TIGR00266 family protein (PA14_16590), Pseudomonas aeruginosa

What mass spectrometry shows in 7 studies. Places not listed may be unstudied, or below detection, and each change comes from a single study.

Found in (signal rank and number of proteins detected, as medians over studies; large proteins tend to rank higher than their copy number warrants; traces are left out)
- pellicle biofilm [rank 780 of 1800 (1 study)]
- cultured cells [rank 1200 of 2700 (5 studies, 850 to 1800)]

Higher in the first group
- Pseudomonas aeruginosa PA14 liquid cultures; 6 h vs 1 h of growth: 1.5× (n=4)